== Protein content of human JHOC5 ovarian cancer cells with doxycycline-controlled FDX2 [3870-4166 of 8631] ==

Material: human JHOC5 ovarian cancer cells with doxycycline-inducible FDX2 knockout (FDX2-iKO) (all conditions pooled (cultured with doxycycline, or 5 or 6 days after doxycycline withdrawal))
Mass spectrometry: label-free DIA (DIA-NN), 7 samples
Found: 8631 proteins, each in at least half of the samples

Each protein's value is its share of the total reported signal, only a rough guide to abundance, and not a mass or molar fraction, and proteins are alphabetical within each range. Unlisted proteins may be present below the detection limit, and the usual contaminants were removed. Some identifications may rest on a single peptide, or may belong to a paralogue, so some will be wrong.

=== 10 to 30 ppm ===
ABCC4 – ATP-binding cassette sub-family C member 4
ABRAXAS2 – BRISC complex subunit Abraxas 2
ACAP2 – Arf-GAP with coiled-coil, ANK repeat and PH domain-containing protein 2
ACTBL2 – Beta-actin-like protein 2
AGO1 – Protein argonaute-1
AGPAT3 – 1-acyl-sn-glycerol-3-phosphate acyltransferase gamma
AHCTF1 – Protein ELYS
AJUBA – LIM domain-containing protein ajuba
ALDH1B1 – Aldehyde dehydrogenase X, mitochondrial
ALG12 – Dol-P-Man:Man(7)GlcNAc(2)-PP-Dol alpha-1,6-mannosyltransferase
ALG2 – Alpha-1,3/1,6-mannosyltransferase ALG2
ALG9 – Alpha-1,2-mannosyltransferase ALG9
ARGLU1 – Arginine and glutamate-rich protein 1
ARHGAP12 – Rho GTPase-activating protein 12
ARHGAP17 – Rho GTPase-activating protein 17
ARHGAP21 – Rho GTPase-activating protein 21
ARHGAP26 – Rho GTPase-activating protein 26
ARHGEF10 – Rho guanine nucleotide exchange factor 10
ARHGEF6 – Rho guanine nucleotide exchange factor 6
ARMC10 – Armadillo repeat-containing protein 10
ARMC8 – Armadillo repeat-containing protein 8
ARRDC1 – Arrestin domain-containing protein 1
ASB9 – Ankyrin repeat and SOCS box protein 9
ASCC2 – Activating signal cointegrator 1 complex subunit 2
ASDURF – ASNSD1 upstream open reading frame protein
ASPSCR1 – Tether containing UBX domain for GLUT4
ATAD2 – ATPase family AAA domain-containing protein 2
ATP6V1F – V-type proton ATPase subunit F
ATPAF2 – ATP synthase mitochondrial F1 complex assembly factor 2
AURKB – Aurora kinase B
BAZ1A – Bromodomain adjacent to zinc finger domain protein 1A
BCKDHB – 2-oxoisovalerate dehydrogenase subunit beta, mitochondrial
BCL9L – B-cell CLL/lymphoma 9-like protein
BRF1 – Transcription factor IIIB 90 kDa subunit
BRI3BP – BRI3-binding protein
C1orf50 – Uncharacterized protein C1orf50
CARD10 – Caspase recruitment domain-containing protein 10
CC2D1A – Coiled-coil and C2 domain-containing protein 1A
CCDC9B – Coiled-coil domain-containing protein 9B
CCNH – Cyclin-H
CCNT1 – Cyclin-T1
CD99L2 – CD99 antigen-like protein 2
CDKN2AIP – CDKN2A-interacting protein
CERK – Ceramide kinase
CGGBP1 – CGG triplet repeat-binding protein 1
CGN – Cingulin
CHAF1B – Chromatin assembly factor 1 subunit B
CHCHD4 – Mitochondrial intermembrane space import and assembly protein 40
CHMP2B – Charged multivesicular body protein 2b
CHTF18 – Chromosome transmission fidelity protein 18 homolog
CHUK – Inhibitor of nuclear factor kappa-B kinase subunit alpha
CLASP2 – CLIP-associating protein 2
CLSPN – Claspin
CNOT2 – CCR4-NOT transcription complex subunit 2
COASY – Bifunctional coenzyme A synthase
COG1 – Conserved oligomeric Golgi complex subunit 1
COQ5 – 2-methoxy-6-polyprenyl-1,4-benzoquinol methylase, mitochondrial
COQ8B – Atypical kinase COQ8B, mitochondrial
CORO7 – Coronin-7
CREG1 – Protein CREG1
CRLF3 – Cytokine receptor-like factor 3
CRYBG3 – Very large A-kinase anchor protein
CWC15 – Spliceosome-associated protein CWC15 homolog
CYBC1 – Cytochrome b-245 chaperone 1
DCAF1 – DDB1- and CUL4-associated factor 1
DCP1A – mRNA-decapping enzyme 1A
DCXR – L-xylulose reductase
DDX28 – Probable ATP-dependent RNA helicase DDX28
DGKE – Diacylglycerol kinase epsilon
DHTKD1 – 2-oxoadipate dehydrogenase complex component E1
DIP2B – Disco-interacting protein 2 homolog B
DMAC2 – Distal membrane-arm assembly complex protein 2
DNAJB4 – DnaJ homolog subfamily B member 4
DNMBP – Dynamin-binding protein
DPY19L4 – Probable C-mannosyltransferase DPY19L4
DSCC1 – Sister chromatid cohesion protein DCC1
DTL – Denticleless protein homolog
DUS3L – tRNA-dihydrouridine(47) synthase [NAD(P)(+)]-like
DVL1 – Segment polarity protein dishevelled homolog DVL-1
ECSIT – Evolutionarily conserved signaling intermediate in Toll pathway, mitochondrial
EHMT2 – Histone-lysine N-methyltransferase EHMT2
ELMO2 – Engulfment and cell motility protein 2
EPDR1 – Mammalian ependymin-related protein 1
EXD2 – Exonuclease 3'-5' domain-containing protein 2
EXOC2 – Exocyst complex component 2
EXOSC5 – Exosome complex component RRP46
FADS1 – Acyl-CoA (8-3)-desaturase
FANCD2 – Fanconi anemia group D2 protein
FASTKD5 – FAST kinase domain-containing protein 5, mitochondrial
FLYWCH1 – FLYWCH-type zinc finger-containing protein 1
FNTB – Protein farnesyltransferase subunit beta
FOXK1 – Forkhead box protein K1
FUT4 – Alpha-(1,3)-fucosyltransferase 4
GALK1 – Galactokinase
GALNT1 – Polypeptide N-acetylgalactosaminyltransferase 1
GAMT – Guanidinoacetate N-methyltransferase
GATD1 – Glutamine amidotransferase-like class 1 domain-containing protein 1
GGNBP2 – Gametogenetin-binding protein 2
GIT1 – ARF GTPase-activating protein GIT1
GLTP – Glycolipid transfer protein
GNB1L – Guanine nucleotide-binding protein subunit beta-like protein 1
GOLIM4 – Golgi integral membrane protein 4
GPR180 – Integral membrane protein GPR180
GRIPAP1 – GRIP1-associated protein 1
GTF2E1 – General transcription factor IIE subunit 1
GTF2H4 – General transcription factor IIH subunit 4
GTPBP10 – GTP-binding protein 10
GTPBP8 – GTP-binding protein 8
GZF1 – GDNF-inducible zinc finger protein 1
HAUS4 – HAUS augmin-like complex subunit 4
HECTD3 – E3 ubiquitin-protein ligase HECTD3
HERC6 – Probable E3 ubiquitin-protein ligase HERC6
HFE – Hereditary hemochromatosis protein
HNRNPLL – Heterogeneous nuclear ribonucleoprotein L-like
HPS3 – BLOC-2 complex member HPS3
HROB – Homologous recombination OB-fold protein
HSD17B8 – (3R)-3-hydroxyacyl-CoA dehydrogenase
HSF1 – Heat shock factor protein 1
HTT – Huntingtin
IDH3G – Isocitrate dehydrogenase [NAD] subunit gamma, mitochondrial
IFRD1 – Interferon-related developmental regulator 1
INPP5K – Inositol polyphosphate 5-phosphatase K
IPO11 – Importin-11
IRF2BP1 – Interferon regulatory factor 2-binding protein 1
ITPA – Inosine triphosphate pyrophosphatase
KIF20B – Kinesin-like protein KIF20B
KIF21A – Kinesin-like protein KIF21A
KLC2 – Kinesin light chain 2
LAMTOR2 – Ragulator complex protein LAMTOR2
LAMTOR4 – Ragulator complex protein LAMTOR4
LANCL2 – LanC-like protein 2
LEF1 – Lymphoid enhancer-binding factor 1
LMBRD1 – Lysosomal cobalamin transport escort protein LMBD1
LRBA – Lipopolysaccharide-responsive and beige-like anchor protein
LRCH1 – Leucine-rich repeat and calponin homology domain-containing protein 1
LRP8 – Low-density lipoprotein receptor-related protein 8
MAPK8 – Mitogen-activated protein kinase 8
MAPKAPK3 – MAP kinase-activated protein kinase 3
MBNL1 – Muscleblind-like protein 1
MBTPS2 – Membrane-bound transcription factor site-2 protease
MED10 – Mediator of RNA polymerase II transcription subunit 10
MED16 – Mediator of RNA polymerase II transcription subunit 16
MED17 – Mediator of RNA polymerase II transcription subunit 17
MED24 – Mediator of RNA polymerase II transcription subunit 24
MEF2D – Myocyte-specific enhancer factor 2D
MEN1 – Menin
MGAT1 – Alpha-1,3-mannosyl-glycoprotein 2-beta-N-acetylglucosaminyltransferase
MIDEAS – Mitotic deacetylase-associated SANT domain protein
MIS18BP1 – Mis18-binding protein 1
MKLN1 – Muskelin
MRFAP1 – MORF4 family-associated protein 1
MRPL32 – Large ribosomal subunit protein bL32m
MRPS14 – Small ribosomal subunit protein uS14m
MRPS21 – Small ribosomal subunit protein bS21m
MTA3 – Metastasis-associated protein MTA3
MTMR14 – Phosphatidylinositol-3,5-bisphosphate 3-phosphatase MTMR14
MTMR6 – Phosphatidylinositol-3,5-bisphosphate 3-phosphatase MTMR6
MTMR9 – Myotubularin-related protein 9
MTPN – Myotrophin
MUL1 – Mitochondrial ubiquitin ligase activator of NFKB 1
MYPN – Myopalladin
NAA25 – N-alpha-acetyltransferase 25, NatB auxiliary subunit
NAB2 – NGFI-A-binding protein 2
NACC1 – Nucleus accumbens-associated protein 1
NBEAL1 – Neurobeachin-like protein 1
NCAPD3 – Condensin-2 complex subunit D3
NCOA3 – Nuclear receptor coactivator 3
NDC80 – Kinetochore protein NDC80 homolog
NDUFA7 – NADH dehydrogenase [ubiquinone] 1 alpha subcomplex subunit 7
NDUFAF1 – Complex I intermediate-associated protein 30, mitochondrial
NECAP2 – Adaptin ear-binding coat-associated protein 2
NEPRO – Nucleolus and neural progenitor protein
NFE2L2 – Nuclear factor erythroid 2-related factor 2
NFKB1 – Nuclear factor NF-kappa-B p105 subunit
NHSL3 – NHS-like protein 3
NLRX1 – NLR family member X1
NOL8 – Nucleolar protein 8
NPHP3 – Nephrocystin-3
NRF1 – Nuclear respiratory factor 1
NRM – Nurim
NRP1 – Neuropilin-1
NSMCE2 – E3 SUMO-protein ligase NSE2
NUCKS1 – Nuclear ubiquitous casein and cyclin-dependent kinase substrate 1
NUSAP1 – Nucleolar and spindle-associated protein 1
OMA1 – Metalloendopeptidase OMA1, mitochondrial
ORC2 – Origin recognition complex subunit 2
OXSM – 3-oxoacyl-[acyl-carrier-protein] synthase, mitochondrial
PAK4 – Serine/threonine-protein kinase PAK 4
PANK4 – 4'-phosphopantetheine phosphatase
PARL – Presenilin-associated rhomboid-like protein, mitochondrial
PCYT2 – Ethanolamine-phosphate cytidylyltransferase
PDCL – Phosducin-like protein
PDZD11 – PDZ domain-containing protein 11
PEG10 – Retrotransposon-derived protein PEG10
PEX19 – Peroxisomal biogenesis factor 19
PFKFB3 – 6-phosphofructo-2-kinase/fructose-2,6-bisphosphatase 3
PGM3 – Phosphoacetylglucosamine mutase
PHF14 – PHD finger protein 14
PHIP – PH-interacting protein
PHLDB1 – Pleckstrin homology-like domain family B member 1
PIH1D1 – PIH1 domain-containing protein 1
PIN4 – Peptidyl-prolyl cis-trans isomerase NIMA-interacting 4
PLEKHB2 – Pleckstrin homology domain-containing family B member 2
PLPP2 – Phospholipid phosphatase 2
PLXNA1 – Plexin-A1
PMS1 – PMS1 protein homolog 1
POLD2 – DNA polymerase delta subunit 2
POLR3F – DNA-directed RNA polymerase III subunit RPC6
PPP1R21 – Protein phosphatase 1 regulatory subunit 21
PPP2R5A – Serine/threonine-protein phosphatase 2A 56 kDa regulatory subunit alpha isoform
PREPL – Prolyl endopeptidase-like
PRKAA2 – 5'-AMP-activated protein kinase catalytic subunit alpha-2
PRKRIP1 – PRKR-interacting protein 1
PRPF38B – Pre-mRNA-splicing factor 38B
PTPN2 – Tyrosine-protein phosphatase non-receptor type 2
PUS7 – Pseudouridylate synthase 7 homolog
PYCR3 – Pyrroline-5-carboxylate reductase 3
QRICH1 – Transcriptional regulator QRICH1
QTRT2 – Queuine tRNA-ribosyltransferase accessory subunit 2
RABGGTB – Geranylgeranyl transferase type-2 subunit beta
RASA1 – Ras GTPase-activating protein 1
RBM33 – RNA-binding protein 33
RBPJ – Recombining binding protein suppressor of hairless
RCN2 – Reticulocalbin-2
RFK – Riboflavin kinase
RGS10 – Regulator of G-protein signaling 10
RNASEH2A – Ribonuclease H2 subunit A
RNF181 – E3 ubiquitin-protein ligase RNF181
RNF31 – E3 ubiquitin-protein ligase RNF31
RNGTT – mRNA-capping enzyme
RPE – Ribulose-phosphate 3-epimerase
RPIA – Ribose-5-phosphate isomerase
RRM2B – Ribonucleoside-diphosphate reductase subunit M2 B
RRP7A – Ribosomal RNA-processing protein 7 homolog A
RSRC2 – Arginine/serine-rich coiled-coil protein 2
RUSF1 – RUS family member 1
S100A2 – Protein S100-A2
SAMD4A – Protein Smaug homolog 1
SCLY – Selenocysteine lyase
SCYL2 – SCY1-like protein 2
SDR39U1 – Epimerase family protein SDR39U1
SEMA4B – Semaphorin-4B
SHOC2 – Leucine-rich repeat protein SHOC-2
SIRT6 – NAD-dependent protein deacylase sirtuin-6
SKIC2 – Superkiller complex protein 2
SLC11A2 – Natural resistance-associated macrophage protein 2
SLC25A15 – Mitochondrial ornithine transporter 1
SLC25A20 – Mitochondrial carnitine/acylcarnitine carrier protein
SLC25A35 – Solute carrier family 25 member 35
SLC35B1 – Solute carrier family 35 member B1
SLC5A6 – Sodium-dependent multivitamin transporter
SMAP1 – Stromal membrane-associated protein 1
SNX8 – Sorting nexin-8
SOS1 – Son of sevenless homolog 1
SPC25 – Kinetochore protein Spc25
SPTY2D1 – Protein SPT2 homolog
SQLE – Squalene monooxygenase
SRGAP3 – SLIT-ROBO Rho GTPase-activating protein 3
STAU2 – Double-stranded RNA-binding protein Staufen homolog 2
STRN4 – Striatin-4
SYNE2 – Nesprin-2
SYNJ1 – Synaptojanin-1
TAF12 – Transcription initiation factor TFIID subunit 12
TANC1 – Protein TANC1
TERF2IP – Telomeric repeat-binding factor 2-interacting protein 1
THOC7 – THO complex subunit 7
THTPA – Thiamine-triphosphatase
TIMM10 – Mitochondrial import inner membrane translocase subunit Tim10
TMEM167A – Protein kish-A
TMEM209 – Transmembrane protein 209
TMEM59 – Transmembrane protein 59
TNPO3 – Transportin-3
TRAF2 – TNF receptor-associated factor 2
TRAPPC5 – Trafficking protein particle complex subunit 5
TRIM16 – Tripartite motif-containing protein 16
TRIM36 – E3 ubiquitin-protein ligase TRIM36
TTI1 – TELO2-interacting protein 1 homolog
TTI2 – TELO2-interacting protein 2
TXNDC9 – Thioredoxin domain-containing protein 9
UBAP2 – Ubiquitin-associated protein 2
UBE3A – Ubiquitin-protein ligase E3A
UBE3C – Ubiquitin-protein ligase E3C
UBE4B – Ubiquitin conjugation factor E4 B
UBFD1 – Ubiquitin domain-containing protein UBFD1
UBXN7 – UBX domain-containing protein 7
VAMP3 – Vesicle-associated membrane protein 3
VMA22 – Vacuolar ATPase assembly protein VMA22
VPS35L – VPS35 endosomal protein-sorting factor-like
VPS36 – Vacuolar protein-sorting-associated protein 36
VPS37A – Vacuolar protein sorting-associated protein 37A
WIPF2 – WAS/WASL-interacting protein family member 2
XPC – DNA repair protein complementing XP-C cells
ZBTB10 – Zinc finger and BTB domain-containing protein 10
ZCCHC3 – Zinc finger CCHC domain-containing protein 3
ZMAT3 – Zinc finger matrin-type protein 3
ZNF280C – Zinc finger protein 280C
ZNF384 – Zinc finger protein 384